== Proteome of wild-type Saccharomyces cerevisiae CEN.PK113-11C after a shift to galactose medium (1 to 309 of 2786) ==

Wild-type baker's yeast of the CEN.PK113-11C background was pre-grown in glucose-rich YPD, transferred to YP-galactose and harvested after 3 hours. Total protein was extracted from whole cells with glass beads and SDS. This strain is the parental background from which a series of yeasts engineered to make plant-like starch were built.

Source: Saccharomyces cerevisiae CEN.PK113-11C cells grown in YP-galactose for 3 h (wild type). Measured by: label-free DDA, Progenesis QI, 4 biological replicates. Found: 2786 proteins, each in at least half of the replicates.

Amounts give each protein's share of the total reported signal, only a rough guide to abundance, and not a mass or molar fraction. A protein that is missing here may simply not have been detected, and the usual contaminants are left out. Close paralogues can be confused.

Elongation factor 1-alpha (CENPK1137D_4664): 5.1%; Glyceraldehyde-3-phosphate dehydrogenase (CENPK1137D_3157): 3.7%; Thiamine pyrophosphate-dependent 2-oxo-acid decarboxylase (CENPK1137D_891): 2.5%; Fructose-bisphosphate aldolase (CENPK1137D_945): 1.8%; phosphopyruvate hydratase (CENPK1137D_3221): 1.4%; Phosphoglycerate mutase (CENPK1137D_1155): 1.2%; Pyruvate kinase (CENPK1137D_4941): 1.1%; Phosphoglycerate kinase (CENPK1137D_4509): 0.9%; Rpl5p (CENPK1137D_1567): 0.84%; Eukaryotic translation initiation factor 5A (CENPK1137D_3622): 0.8%.
40S ribosomal protein S0 (RPS0): 0.76%; Elongation factor 2 (CENPK1137D_4214): 0.74%; L5 (CENPK1137D_3415): 0.71%; Ald4p (CENPK1137D_2389): 0.7%; Small ribosomal subunit protein RACK1 (CENPK1137D_148): 0.67%; Small ribosomal subunit protein uS5 (CENPK1137D_2852): 0.66%; Efb1p (CENPK1137D_4977): 0.65%; Triosephosphate isomerase (CENPK1137D_3869): 0.64%; Yef3p (CENPK1137D_624): 0.63%; Actin (CENPK1137D_3343): 0.62%.
60S acidic ribosomal protein P0 (CENPK1137D_709): 0.62%; Rps5p (CENPK1137D_1419): 0.58%; ADP/ATP translocase (CENPK1137D_4893): 0.57%; Ald6p (CENPK1137D_1639): 0.57%; L17A (CENPK1137D_3530): 0.55%; Hsp82p (CENPK1137D_1799): 0.55%; Rps18ap (CENPK1137D_426): 0.54%; Galactokinase (CENPK1137D_4564): 0.54%; Small ribosomal subunit protein uS3 (CENPK1137D_2503): 0.53%; 40S ribosomal protein S4 (CENPK1137D_5357): 0.52%.
Rps15p (CENPK1137D_1980): 0.5%; Ssa3p (CENPK1137D_4754): 0.5%; alcohol dehydrogenase (CENPK1137D_114): 0.5%; 40S ribosomal protein S8 (CENPK1137D_4777): 0.49%; S16a (CENPK1137D_2648): 0.49%; 40S ribosomal protein S7 (CENPK1137D_2114): 0.48%; Glucose-6-phosphate isomerase (CENPK1137D_4748): 0.47%; L15 (CENPK1137D_3550): 0.47%; 60S ribosomal protein L20 (CENPK1137D_283): 0.47%; ATP synthase subunit beta (CENPK1137D_1415): 0.46%.
Rpl10p (CENPK1137D_461): 0.45%; Ribosomal protein L15 (CENPK1137D_877): 0.45%; Rps13p (CENPK1137D_3883): 0.44%; Plasma membrane ATPase (CENPK1137D_2964): 0.44%; nitric oxide dioxygenase (CENPK1137D_3199): 0.44%; 60S ribosomal protein L27 (CENPK1137D_4298): 0.44%; Rps17ap (CENPK1137D_3): 0.44%; Stm1p (CENPK1137D_536): 0.43%; Large ribosomal subunit protein uL3 (CENPK1137D_2083): 0.42%; ATP-dependent RNA helicase eIF4A (CENPK1137D_1068): 0.41%.
40S ribosomal protein S12 (CENPK1137D_2384): 0.41%; Ribosomal protein L19 (CENPK1137D_4630): 0.41%; Ssc1p (CENPK1137D_1336): 0.4%; Por1p (CENPK1137D_2623): 0.4%; dynamin GTPase (CENPK1137D_2228): 0.4%; Glyceraldehyde-3-phosphate dehydrogenase (CENPK1137D_1304): 0.4%; Peptidyl-prolyl cis-trans isomerase (CENPK1137D_3977): 0.4%; Small ribosomal subunit protein uS10 (CENPK1137D_5371): 0.39%; thioredoxin-dependent peroxiredoxin (CENPK1137D_424): 0.39%; RP50 (CENPK1137D_736): 0.38%.
Ssa4p (CENPK1137D_3515): 0.37%; ATP synthase subunit alpha (CENPK1137D_4905): 0.37%; Rpp2bp (CENPK1137D_4211): 0.37%; Large ribosomal subunit protein uL23 (CENPK1137D_2237): 0.36%; Galactose-1-phosphate uridylyltransferase (CENPK1137D_4562): 0.36%; Translationally-controlled tumor protein homolog (CENPK1137D_950): 0.35%; 60S ribosomal protein L8 (CENPK1137D_5197): 0.33%; 40S ribosomal protein S1 (RPS1): 0.32%; Bifunctional protein GAL10 (CENPK1137D_4563): 0.32%; RP61R (CENPK1137D_175): 0.32%.
RP28 (CENPK1137D_2315): 0.32%; Rps10ap (CENPK1137D_2309): 0.31%; Ahp1p (CENPK1137D_498): 0.31%; L1c (CENPK1137D_447): 0.3%; Rpl35bp (CENPK1137D_4397): 0.3%; Ribosomal protein (CENPK1137D_2840): 0.29%; RP41 (CENPK1137D_3847): 0.29%; Hsp60p (CENPK1137D_634): 0.29%; Rpp2ap (CENPK1137D_1981): 0.28%; Rps31p (CENPK1137D_547): 0.28%.
40S ribosomal protein S24 (CENPK1137D_3482): 0.27%; Rpl34ap (CENPK1137D_3462): 0.27%; Mir1p (CENPK1137D_1370): 0.27%; L16 (CENPK1137D_3051): 0.27%; Rpl14ap (CENPK1137D_1004): 0.27%; Rpl32p (CENPK1137D_4577): 0.26%; Ketol-acid reductoisomerase, mitochondrial (CENPK1137D_724): 0.26%; Inorganic pyrophosphatase (CENPK1137D_4556): 0.26%; Bmh1p (CENPK1137D_3592): 0.25%; Phosphotransferase (CENPK1137D_3299): 0.25%.
Histone H2A (CENPK1137D_4924): 0.24%; 60S ribosomal protein L28 (CENPK1137D_2872): 0.24%; 40S ribosomal protein S25 (CENPK1137D_704): 0.24%; Hsp26p (CENPK1137D_4617): 0.24%; Rps23ap (CENPK1137D_1824): 0.23%; Citrate synthase (CENPK1137D_2676): 0.23%; Malate dehydrogenase (CENPK1137D_919): 0.23%; Gal2p (CENPK1137D_467): 0.23%; Sse1p (CENPK1137D_1594): 0.23%; Eis1p (CENPK1137D_62): 0.23%.
Large ribosomal subunit protein eL38 (CENPK1137D_697): 0.22%; L21 (CENPK1137D_2610): 0.22%; Cytochrome b-c1 complex subunit 2, mitochondrial (CENPK1137D_1884): 0.22%; RP21 (CENPK1137D_4741): 0.22%; Aconitate hydratase, mitochondrial (CENPK1137D_677): 0.22%; Rpp1ap (CENPK1137D_3746): 0.22%; 60S ribosomal protein L8 (CENPK1137D_495): 0.21%; L8 (CENPK1137D_2827): 0.21%; Phosphotransferase (CENPK1137D_3329): 0.21%; Ornithine aminotransferase (CENPK1137D_808): 0.2%.
Ssz1p (CENPK1137D_5206): 0.2%; alcohol dehydrogenase (NADP(+)) (CENPK1137D_363): 0.2%; Superoxide dismutase (CENPK1137D_1398): 0.2%; Mannose-1-phosphate guanyltransferase (CENPK1137D_3772): 0.2%; L34 (CENPK1137D_3752): 0.2%; Cofilin (CENPK1137D_451): 0.19%; Adenosylhomocysteinase (CENPK1137D_3444): 0.19%; Zeo1p (CENPK1137D_2409): 0.19%; Pil1p (CENPK1137D_3052): 0.19%; cystathionine gamma-lyase (CENPK1137D_4970): 0.19%.
Pyruvate dehydrogenase E1 component subunit beta (CENPK1137D_4776): 0.19%; 60S ribosomal protein L36 (CENPK1137D_1679): 0.19%; YS27 (CENPK1137D_2186): 0.18%; Histone acetyltransferase GCN5 (CENPK1137D_3219): 0.18%; Histone H2B (CENPK1137D_4047): 0.18%; Rpl21ap (CENPK1137D_4742): 0.17%; 6-phosphogluconate dehydrogenase, decarboxylating (CENPK1137D_5334): 0.17%; Large ribosomal subunit protein eL39 (CENPK1137D_1406): 0.17%; Pst2p (CENPK1137D_3852): 0.17%; 60S ribosomal protein L6 (CENPK1137D_819): 0.17%.
Cor1p (CENPK1137D_4877): 0.16%; Hsp104p (CENPK1137D_673): 0.16%; 60S ribosomal protein L6 (CENPK1137D_379): 0.16%; Rud3p (CENPK1137D_2233): 0.16%; Sti1p (CENPK1137D_2049): 0.15%; Polyadenylate-binding protein (CENPK1137D_3579): 0.15%; Adenylate kinase (ADK1): 0.15%; Hsp12p (CENPK1137D_3368): 0.15%; Tef4p (CENPK1137D_922): 0.15%; mRNA stability protein (CENPK1137D_5279): 0.15%.
Pyruvate carboxylase (CENPK1137D_2911): 0.15%; Malate synthase (CENPK1137D_2563): 0.15%; Isocitrate dehydrogenase (CENPK1137D_2642): 0.15%; Serine hydroxymethyltransferase (CENPK1137D_444): 0.15%; Rdl1p (CENPK1137D_2300): 0.14%; Rpp1bp (CENPK1137D_3694): 0.14%; Isocitrate dehydrogenase (CENPK1137D_2153): 0.14%; Histone H4 (CENPK1137D_2647): 0.14%; 1,3-beta-glucanosyltransferase (CENPK1137D_352): 0.14%; Phosphomannomutase (CENPK1137D_3336): 0.14%.
Bmh2p (CENPK1137D_3922): 0.14%; Mlp2p (CENPK1137D_5099): 0.14%; Peptidylprolyl isomerase (CENPK1137D_2544): 0.13%; Nascent polypeptide-associated complex subunit beta (CENPK1137D_1664): 0.13%; Hydroxymethylglutaryl-CoA synthase (CENPK1137D_384): 0.13%; L21 (CENPK1137D_5124): 0.13%; Hsp10p (CENPK1137D_2041): 0.13%; L33 (CENPK1137D_3003): 0.13%; Cdc48p (CENPK1137D_3698): 0.13%; Acetyl-CoA hydrolase (CENPK1137D_4912): 0.13%.
Transketolase (CENPK1137D_1774): 0.13%; Cytochrome b-c1 complex subunit 7 (CENPK1137D_4357): 0.13%; ATP synthase subunit delta, mitochondrial (CENPK1137D_3820): 0.13%; Rpl14bp (CENPK1137D_5389): 0.13%; 40S ribosomal protein S7 (CENPK1137D_2582): 0.13%; L30 (CENPK1137D_2940): 0.13%; 40S ribosomal protein S27 (CENPK1137D_5414): 0.13%; Homoserine dehydrogenase (CENPK1137D_1436): 0.13%; L6 (CENPK1137D_2899): 0.13%; GTP-binding nuclear protein (CENPK1137D_668): 0.13%.
Dihydroorotate dehydrogenase (fumarate) (CENPK1137D_1174): 0.13%; NADH:ubiquinone reductase (non-electrogenic) (CENPK1137D_177): 0.13%; Rpl30p (CENPK1137D_2941): 0.12%; ATP-dependent 6-phosphofructokinase (CENPK1137D_3207): 0.12%; S-adenosylmethionine synthase (CENPK1137D_4331): 0.12%; Rnr4p (CENPK1137D_3146): 0.12%; Protein disulfide-isomerase (CENPK1137D_4456): 0.12%; Acb1p (CENPK1137D_3006): 0.12%; ATP synthase subunit gamma (CENPK1137D_4583): 0.12%; Cystathionine beta-synthase (CENPK1137D_3120): 0.12%.
quinol--cytochrome-c reductase (CENPK1137D_2085): 0.12%; Succinate dehydrogenase [ubiquinone] flavoprotein subunit, mitochondrial (CENPK1137D_1159): 0.12%; Superoxide dismutase (CENPK1137D_5400): 0.12%; L30 (CENPK1137D_3114): 0.12%; Mmf1p (CENPK1137D_5008): 0.11%; Serine--tRNA ligase, cytoplasmic (CENPK1137D_3846): 0.11%; Glyceraldehyde-3-phosphate dehydrogenase (CENPK1137D_1249): 0.11%; Ecm33p (CENPK1137D_4623): 0.11%; Phospho-2-dehydro-3-deoxyheptonate aldolase (CENPK1137D_4806): 0.11%; DNA mismatch repair protein (CENPK1137D_3919): 0.11%.
glucan 1,3-beta-glucosidase (CENPK1137D_3249): 0.11%; Transaldolase (CENPK1137D_723): 0.11%; Cyc1p (CENPK1137D_1339): 0.11%; Ara1p (CENPK1137D_4698): 0.11%; Nascent polypeptide-associated complex subunit alpha (CENPK1137D_5345): 0.11%; Phosphotransferase (CENPK1137D_4457): 0.1%; Zuo1p (CENPK1137D_3253): 0.1%; Obg-like ATPase 1 (OLA1): 0.1%; V-type proton ATPase catalytic subunit A (CENPK1137D_4186): 0.1%; ATP synthase subunit 4 (CENPK1137D_1621): 0.1%.
Vacuolar proton pump subunit B (CENPK1137D_4675): 0.098%; L37A (CENPK1137D_1746): 0.097%; Arc1p (CENPK1137D_2870): 0.095%; Elongation factor Tu (CENPK1137D_2203): 0.095%; Aspartate--tRNA ligase, cytoplasmic (CENPK1137D_749): 0.095%; Fatty acid synthase subunit beta (CENPK1137D_1128): 0.093%; L33 (CENPK1137D_713): 0.093%; Reticulon-like protein (CENPK1137D_4057): 0.091%; ATP synthase subunit d, mitochondrial (CENPK1137D_990): 0.091%; glutamate--tRNA ligase (CENPK1137D_2901): 0.091%.
NADH:ubiquinone reductase (non-electrogenic) (CENPK1137D_13): 0.091%; Farnesyl pyrophosphate synthase (CENPK1137D_1466): 0.091%; Fatty acid synthase subunit alpha (CENPK1137D_1888): 0.091%; Glutamate dehydrogenase (CENPK1137D_2390): 0.09%; Endoplasmic reticulum chaperone BIP (CENPK1137D_1268): 0.09%; Sterol 24-C-methyltransferase (CENPK1137D_20): 0.09%; Gcs1p (CENPK1137D_3776): 0.09%; RNA helicase (CENPK1137D_2220): 0.088%; Thioredoxin (CENPK1137D_890): 0.087%; fumarate hydratase (CENPK1137D_1558): 0.087%.
Atp14p (CENPK1137D_669): 0.087%; Nucleoside diphosphate kinase (CENPK1137D_938): 0.086%; Sbp1p (CENPK1137D_5439): 0.086%; Cytochrome c oxidase subunit 6, mitochondrial (CENPK1137D_5449): 0.086%; Acetyl-coenzyme A synthetase (CENPK1137D_541): 0.086%; S36 (CENPK1137D_757): 0.085%; Major facilitator superfamily (MFS) profile domain-containing protein (CENPK1137D_2820): 0.085%; Cytochrome c oxidase subunit 4, mitochondrial (CENPK1137D_3275): 0.084%; Aspartate protease (CENPK1137D_1544): 0.084%; Lysine--tRNA ligase (CENPK1137D_3858): 0.083%.
asparagine synthase (glutamine-hydrolyzing) (CENPK1137D_3092): 0.083%; rRNA 2'-O-methyltransferase fibrillarin (CENPK1137D_3811): 0.083%; Phosphoenolpyruvate carboxykinase (ATP) (CENPK1137D_1111): 0.083%; NADH-cytochrome b5 reductase (CENPK1137D_1157): 0.083%; Tpm1p (CENPK1137D_2600): 0.083%; Kap123p (CENPK1137D_3522): 0.081%; Adenosine kinase (CENPK1137D_1399): 0.081%; Dihydrolipoyl dehydrogenase (CENPK1137D_3364): 0.081%; glycine--tRNA ligase (CENPK1137D_4668): 0.08%; Ydj1p (CENPK1137D_2616): 0.08%.
Her1p (CENPK1137D_2243): 0.079%; Nuclear transport factor 2 (CENPK1137D_3666): 0.078%; ATP synthase subunit 5, mitochondrial (CENPK1137D_4121): 0.078%; Thioredoxin reductase (CENPK1137D_4179): 0.075%; ADP-ribosylation factor (CENPK1137D_4131): 0.075%; Multiprotein-bridging factor 1 (CENPK1137D_2317): 0.075%; Lsp1p (CENPK1137D_1697): 0.074%; Rnr2p (CENPK1137D_1274): 0.074%; Cytochrome b-c1 complex subunit 6, mitochondrial (CENPK1137D_3419): 0.073%; Isocitrate lyase (CENPK1137D_3473): 0.072%.
Apa1p (CENPK1137D_4448): 0.072%; L-lactate dehydrogenase (cytochrome) (CENPK1137D_401): 0.072%; peptidylprolyl isomerase (CENPK1137D_594): 0.071%; Ade5,7p (CENPK1137D_3001): 0.071%; Small COPII coat GTPase SAR1 (CENPK1137D_1906): 0.071%; dihydrolipoyllysine-residue succinyltransferase (CENPK1137D_3972): 0.071%; ATP-dependent 6-phosphofructokinase (CENPK1137D_242): 0.071%; Peptidyl-prolyl cis-trans isomerase (CENPK1137D_374): 0.07%; Gcy1p (CENPK1137D_2139): 0.07%; Translocase of outer membrane 40 kDa subunit (CENPK1137D_240): 0.07%.
Glycerol-3-phosphate dehydrogenase (CENPK1137D_3804): 0.069%; Cys-Gly metallodipeptidase DUG1 (CENPK1137D_3319): 0.068%; nicotinamidase (CENPK1137D_2933): 0.068%; Acc1p (CENPK1137D_2692): 0.068%; Calmodulin (CENPK1137D_4656): 0.068%; Acetyl-CoA acetyltransferase (CENPK1137D_1673): 0.068%; Isocitrate dehydrogenase (CENPK1137D_3760): 0.068%; Ade17p (CENPK1137D_152): 0.067%; 2-oxoglutarate dehydrogenase, mitochondrial (CENPK1137D_5133): 0.066%; Arginase (CENPK1137D_1588): 0.066%.
Succinate--CoA ligase (CENPK1137D_2158): 0.066%; Sis1p (CENPK1137D_2668): 0.066%; Mannose-6-phosphate isomerase (CENPK1137D_3658): 0.065%; Homocysteine/cysteine synthase (CENPK1137D_676): 0.065%; Nsr1p (CENPK1137D_3125): 0.065%; Ycp4p (CENPK1137D_4499): 0.064%; Sgt2p (CENPK1137D_2029): 0.064%; Mam33p (CENPK1137D_5188): 0.064%; NADPH dehydrogenase (CENPK1137D_5329): 0.063%; Pyrimidine-specific carbamoyl phosphate synthase-aspartate carbamoyl transferase (CENPK1137D_1503): 0.062%.
Hxt15p (CENPK1137D_3908): 0.061%; Bfr1p (CENPK1137D_2217): 0.061%; Threonine synthase (CENPK1137D_4407): 0.061%; Gvp36p (CENPK1137D_5019): 0.061%; Bbc1p (CENPK1137D_1278): 0.06%; 60S ribosomal protein L36 (CENPK1137D_230): 0.06%; Succinate dehydrogenase [ubiquinone] iron-sulfur subunit, mitochondrial (CENPK1137D_528): 0.06%; L41 (CENPK1137D_5289): 0.06%; Inosine-5'-monophosphate dehydrogenase (IMD): 0.06%; aromatic-amino-acid transaminase (CENPK1137D_3261): 0.06%.
Nucleolar protein 56 (CENPK1137D_577): 0.059%; Profilin (CENPK1137D_2140): 0.059%; glycerol-1-phosphatase (CENPK1137D_5006): 0.059%; Eukaryotic translation initiation factor 4E (CENPK1137D_2115): 0.059%; Cytochrome b-c1 complex subunit Rieske, mitochondrial (CENPK1137D_3630): 0.058%; Src1p (CENPK1137D_419): 0.058%; Tubulin beta chain (CENPK1137D_3345): 0.058%; Sui1p (CENPK1137D_2795): 0.058%; Aspartate aminotransferase (CENPK1137D_874): 0.058%; Spe3p (CENPK1137D_1769): 0.058%.
Phenylalanine--tRNA ligase alpha subunit (CENPK1137D_3362): 0.058%; Threonine--tRNA ligase, cytoplasmic (CENPK1137D_5179): 0.058%; Dolichol-phosphate mannosyltransferase subunit 1 (CENPK1137D_1875): 0.058%; Asparagine--tRNA ligase, cytoplasmic (CENPK1137D_5412): 0.057%; Diphosphomevalonate decarboxylase (CENPK1137D_2722): 0.057%; Eukaryotic translation initiation factor 3 subunit A (RPG1): 0.057%; Valine--tRNA ligase, mitochondrial (CENPK1137D_3061): 0.057%; Isoleucine--tRNA ligase, cytoplasmic (CENPK1137D_4743): 0.056%; Adenylosuccinate lyase (CENPK1137D_728): 0.056%.

Glycolytic enzymes, translation elongation factors and ribosomal proteins dominate the top of the list, as expected for actively fermenting yeast. Galactokinase ranks among the most abundant proteins, which fits induction of the galactose-utilisation pathway after the switch to galactose.